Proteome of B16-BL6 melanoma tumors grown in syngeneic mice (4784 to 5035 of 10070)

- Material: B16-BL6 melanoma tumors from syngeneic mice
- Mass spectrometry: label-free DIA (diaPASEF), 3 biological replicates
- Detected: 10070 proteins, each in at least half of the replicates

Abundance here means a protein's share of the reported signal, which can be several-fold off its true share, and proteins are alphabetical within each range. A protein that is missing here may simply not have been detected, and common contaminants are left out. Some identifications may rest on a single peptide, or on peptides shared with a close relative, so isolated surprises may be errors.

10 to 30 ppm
Mth938 domain-containing protein (Aamdc); ATP-binding cassette sub-family A member 2 (Abca2); Acetyl-coenzyme A synthetase 2-like, mitochondrial (Acss1); Acetyl-coenzyme A synthetase, cytoplasmic (Acss2); Adhesion G protein-coupled receptor E1 (Adgre1); ADP-ribosylhydrolase ARH3 (Adprs); Aldehyde dehydrogenase 1A1 (Aldh1a1); Probable RNA/DNA demethylase ALKBH6 (Alkbh6); Serine/threonine-protein phosphatase 6 regulatory ankyrin repeat subunit C (Ankrd52); Apolipoprotein D (Apod); Arfaptin-2 (Arfip2); Arginase-1 (Arg1); Rho GTPase-activating protein 10 (Arhgap10); Rho GTPase-activating protein 6 (Arhgap6); Rho GTPase-activating protein 8 (Arhgap8); Abnormal spindle-like microcephaly-associated protein homolog (Aspm); Autophagy-related protein 101 (Atg101); Phospholipid-transporting ATPase IF (Atp11b); Beta-1,3-galactosyltransferase 6 (B3galt6); Galactosylgalactosylxylosylprotein 3-beta-glucuronosyltransferase 3 (B3gat3); Brevican core protein (Bcan); BRCA2 and CDKN1A-interacting protein (Bccip); Bcl-2-like protein 1 (Bcl2l1); BMP-2-inducible protein kinase (Bmp2k); Integrator complex assembly factor BRAT1 (Brat1); Complement C1q subcomponent subunit C (C1qc); Complement C1q tumor necrosis factor-related protein 5 (C1qtnf5); Complement C1r subcomponent-like protein (C1rl); Complement C1s-1 subcomponent (C1s1); Carbonic anhydrase 13 (Ca13).
Voltage-dependent L-type calcium channel subunit alpha-1S (Cacna1s); Calpastatin (Cast); Coiled-coil and C2 domain-containing protein 1A (Cc2d1a); Coiled-coil domain-containing protein 171 (Ccdc171); Coiled-coil domain-containing protein 97 (Ccdc97); CD180 antigen (Cd180); Cell division cycle-associated protein 3 (Cdca3); Cadherin EGF LAG seven-pass G-type receptor 3 (Celsr3); Ceramide transfer protein (Cert1); Inhibitor of nuclear factor kappa-B kinase subunit alpha (Chuk); Cytosolic iron-sulfur assembly component 2B (Ciao2b); Cyclin-dependent kinases regulatory subunit 2 (Cks2); C-type lectin domain family 10 member A (Clec10a); CKLF-like MARVEL transmembrane domain-containing protein 3 (Cmtm3); Conserved oligomeric Golgi complex subunit 2 (Cog2); Coilin (Coil); COMM domain-containing protein 1 (Commd1); COMM domain-containing protein 9 (Commd9); Coatomer subunit zeta-2 (Copz2); RNA polymerase II subunit A C-terminal domain phosphatase (Ctdp1); Carboxy-terminal domain RNA polymerase II polypeptide A small phosphatase 1 (Ctdsp1); CTD small phosphatase-like protein (Ctdspl); Cytoplasmic FMR1-interacting protein 2 (Cyfip2); Cytochrome P450 7B1 (Cyp7b1); Cytohesin-4 (Cyth4); Uncharacterized protein C6orf47 homolog (D17h6s53e); L-xylulose reductase (Dcxr); Probable ATP-dependent RNA helicase DDX10 (Ddx10); DENN domain-containing protein 4C (Dennd4c); Dedicator of cytokinesis protein 11 (Dock11).
2-(3-amino-3-carboxypropyl)histidine synthase subunit 1 (Dph1); Dysbindin (Dtnbp1); Cytoplasmic dynein 2 light intermediate chain 1 (Dync2li1); Dual specificity tyrosine-phosphorylation-regulated kinase 1A (Dyrk1a); Eukaryotic elongation factor 2 kinase (Eef2k); Epidermal growth factor receptor (Egfr); EH domain-binding protein 1-like protein 1 (Ehbp1l1); Very long chain fatty acid elongase 7 (Elovl7); Cytosolic endo-beta-N-acetylglucosaminidase (Engase); Gamma-enolase (Eno2); Ectonucleoside triphosphate diphosphohydrolase 6 (Entpd6); DNA repair endonuclease XPF (Ercc4); Histone-lysine N-methyltransferase EZH2 (Ezh2); FERM, ARHGEF and pleckstrin domain-containing protein 1 (Farp1); L-fucose kinase (Fcsk); Ferrochelatase, mitochondrial (Fech); Focadhesin (Focad); FAD-dependent oxidoreductase domain-containing protein 1 (Foxred1); Polypeptide N-acetylgalactosaminyltransferase 4 (Galnt4); GTPase-activating Rap/Ran-GAP domain-like protein 3 (Garnl3); Guanylate-binding protein 2 (Gbp2); Guanylate-binding protein 7 (Gbp7); GRIP and coiled-coil domain-containing protein 2 (Gcc2); Golgi to ER traffic protein 4 homolog (Get4); Glycosyltransferase 8 domain-containing protein 1 (Glt8d1); G patch domain-containing protein 11 (Gpatch11); Glutathione S-transferase P 2 (Gstp2); General transcription factor IIE subunit 2 (Gtf2e2); H-2 class II histocompatibility antigen, A beta chain (H2-Ab1); Histidine--tRNA ligase, mitochondrial (Hars2).
HAUS augmin-like complex subunit 3 (Haus3); HAUS augmin-like complex subunit 4 (Haus4); HEAT repeat-containing protein 5B (Heatr5b); HEAT repeat-containing protein 6 (Heatr6); Protein HEXIM2 (Hexim2); Porphobilinogen deaminase (Hmbs); 3-hydroxy-3-methylglutaryl-coenzyme A reductase (Hmgcr); Hyaluronan mediated motility receptor (Hmmr); Heparan sulfate glucosamine 3-O-sulfotransferase 2 (Hs3st2); Inosine-5'-monophosphate dehydrogenase 1 (Impdh1); Phosphatidylinositol 3,4,5-trisphosphate 5-phosphatase 2 (Inppl1); Integrator complex subunit 9 (Ints9); Immunity-related GTPase family Q protein (Irgq); Iron-sulfur cluster assembly 2 homolog, mitochondrial (Isca2); Inositol-3-phosphate synthase 1 (Isyna1); Voltage-gated potassium channel subunit beta-2 (Kcnab2); Lysine-specific demethylase 3A (Kdm3a); Kelch-like ECH-associated protein 1 (Keap1); Alpha-ketoglutarate dehydrogenase component 4 (Kgd4); Kelch-like protein 42 (Klhl42); KxDL motif-containing protein 1 (Kxd1); Volume-regulated anion channel subunit LRRC8B (Lrrc8b); Protein LTV1 homolog (Ltv1); MAP7 domain-containing protein 1 (Map7d1); Methylmalonyl-CoA epimerase, mitochondrial (Mcee); Mediator of RNA polymerase II transcription subunit 20 (Med20); Mediator of RNA polymerase II transcription subunit 30 (Med30); 7SK snRNA methylphosphate capping enzyme (Mepce); Corrinoid adenosyltransferase MMAB (Mmab); Mortality factor 4-like protein 2 (Morf4l2).
Mpv17-like protein 2 (Mpv17l2); rRNA methyltransferase 1, mitochondrial (Mrm1); Large ribosomal subunit protein mL63 (Mrpl57); Microtubule cross-linking factor 2 (Mtcl2); Mitochondrial ribosome-associated GTPase 1 (Mtg1); Major urinary protein 18 (Mup18/Mup6/Mup11); Unconventional myosin-Ia (Myo1a); N-alpha-acetyltransferase 20 (Naa20); N-alpha-acetyltransferase 40 (Naa40); Nibrin (Nbn); Next to BRCA1 gene 1 protein (Nbr1); Neurochondrin (Ncdn); Nuclear receptor corepressor 1 (Ncor1); Ubiquitin-like protein NEDD8 (Nedd8); Neutrophilic granule protein (Ngp); N-acetylneuraminate lyase (Npl); Atrial natriuretic peptide receptor 1 (Npr1); NEDD8 ultimate buster 1 (Nub1); Mimecan (Ogn); Oxidoreductase NAD-binding domain-containing protein 1 (Oxnad1); Ig heavy chain V region 6.96 (P18528); Protein PALS1 (Pals1); PRKC apoptosis WT1 regulator protein (Pawr); Protocadherin 18 (Pcdh18); Platelet-derived growth factor receptor beta (Pdgfrb); [Pyruvate dehydrogenase (acetyl-transferring)] kinase isozyme 4, mitochondrial (Pdk4); E3 ubiquitin-protein ligase PDZRN3 (Pdzrn3); Inactive tyrosine-protein kinase PEAK1 (Peak1); Retrotransposon-derived protein PEG10 (Peg10); 6-phosphofructo-2-kinase/fructose-2,6-bisphosphatase 4 (Pfkfb4).
Lysine-specific demethylase PHF2 (Phf2); Phosphatidylinositol 4-kinase beta (Pi4kb); GPI ethanolamine phosphate transferase 1 (Pign); Serine/threonine-protein kinase N1 (Pkn1); 1-phosphatidylinositol 4,5-bisphosphate phosphodiesterase eta-1 (Plch1); Perilipin-4 (Plin4); DNA polymerase epsilon catalytic subunit A (Pole); DNA-directed RNA polymerase I subunit RPA34 (Polr1g); DNA-directed RNA polymerase III subunit RPC6 (Polr3f); Liprin-alpha-3 (Ppfia3); Protein phosphatase 1L (Ppm1l); DNA primase large subunit (Prim2); Vitamin K-dependent protein S (Pros1); Vitamin K-dependent protein Z (Proz); Protein PRRC1 (Prrc1); Paired mesoderm homeobox protein 2 (Prrx2); 6-pyruvoyl tetrahydrobiopterin synthase (Pts); Peroxidasin homolog (Pxdn); Paxillin (Pxn); Protein C3orf33 homolog (Q8BN57); UPF0235 protein C15orf40 homolog (Q9CRC3); Cell cycle checkpoint protein RAD1 (Rad1); RalA-binding protein 1 (Ralbp1); Ral GTPase-activating protein subunit beta (Ralgapb); Reticulophagy regulator 1 (Retreg1); Riboflavin kinase (Rfk); Ribonuclease H2 subunit B (Rnaseh2b); Ribonuclease kappa (Rnasek); E3 ubiquitin-protein ligase RNF185 (Rnf185); Rho-associated protein kinase 1 (Rock1).
RNA polymerase II-associated protein 1 (Rpap1); Protein S100-A1 (S100a1); Protein S100-A4 (S100a4); Histone deacetylase complex subunit SAP130 (Sap130); Splicing regulator SDE2 (Sde2); Selenoprotein W (Selenow); SH3 domain-binding protein 1 (Sh3bp1); SH3 domain-containing kinase-binding protein 1 (Sh3kbp1); SHC SH2 domain-binding protein 1 (Shcbp1); Tyrosine-protein phosphatase non-receptor type substrate 1 (Sirpa); Mitochondrial thiamine pyrophosphate carrier (Slc25a19); CMP-sialic acid transporter (Slc35a1); Adenosine 3'-phospho 5'-phosphosulfate transporter 2 (Slc35b3); Solute carrier family 22 member 18 (Slc67a1); Sodium- and chloride-dependent creatine transporter 1 (Slc6a8); Ribosome biogenesis protein SLX9 homolog (Slx9); SWI/SNF-related matrix-associated actin-dependent regulator of chromatin subfamily D member 3 (Smarcd3); Small integral membrane protein 12 (Smim12); Survival of motor neuron-related-splicing factor 30 (Smndc1); Cyclic GMP-AMP phosphodiesterase SMPDL3A (Smpdl3a); Spermine synthase (Sms); N-lysine methyltransferase SMYD2 (Smyd2); Sorting nexin-18 (Snx18); Sorting nexin-7 (Snx7); Transcription factor Sp1 (Sp1); 28S rRNA (uridine-N(3))-methyltransferase (Spout1); Signal transducer and activator of transcription 2 (Stat2); Metalloreductase STEAP4 (Steap4); Steryl-sulfatase (Sts); Synaptojanin-1 (Synj1).
Synaptopodin (Synpo); Serine/threonine-protein kinase TAO2 (Taok2); Serine/threonine-protein kinase TAO3 (Taok3); TBC1 domain family member 23 (Tbc1d23); Transcription elongation factor A N-terminal and central domain-containing protein (Tceanc); Metalloproteinase inhibitor 2 (Timp2); Metalloproteinase inhibitor 3 (Timp3); TERF1-interacting nuclear factor 2 (Tinf2); Toll-like receptor 3 (Tlr3); Transmembrane channel-like protein 6 (Tmc6); Transmembrane protein 101 (Tmem101); Transmembrane protein 104 (Tmem104); Transmembrane protein 176A (Tmem176a); Transmembrane protein 222 (Tmem222); Tumor protein p63-regulated gene 1-like protein (Tprg1l); tRNA (guanine(27)-N(2))-dimethyltransferase (Trmt1l); tRNA (adenine(58)-N(1))-methyltransferase non-catalytic subunit TRM6 (Trmt6); Zinc finger transcription factor Trps1 (Trps1); Tetratricopeptide repeat protein 39B (Ttc39b); Terminal uridylyltransferase 7 (Tut7); Ubiquitin-conjugating enzyme E2 S (Ube2s); Upstream-binding protein 1 (Ubp1); Putative E3 ubiquitin-protein ligase UBR7 (Ubr7); Protein unc-93 homolog B1 (Unc93b1); Uridine phosphorylase 1 (Upp1); Upstream stimulatory factor 2 (Usf2); Ubiquitin carboxyl-terminal hydrolase 33 (Usp33); Ubiquitin carboxyl-terminal hydrolase 8 (Usp8); U3 small nucleolar RNA-associated protein 25 homolog (Utp25); Protein UXT (Uxt).
Vang-like protein 1 (Vangl1); Vezatin (Vezt); Syndetin (Vps50); Serine/threonine-protein kinase VRK3 (Vrk3); WW domain-containing adapter protein with coiled-coil (Wac); WD repeat and FYVE domain-containing protein 2 (Wdfy2); NEDD4-like E3 ubiquitin-protein ligase WWP2 (Wwp2); 5'-3' exoribonuclease 1 (Xrn1); Protein YIPF1 (Yipf1); Protein yippee-like 5 (Ypel5); YTH domain-containing family protein 1 (Ythdf1); Protrudin (Zfyve27).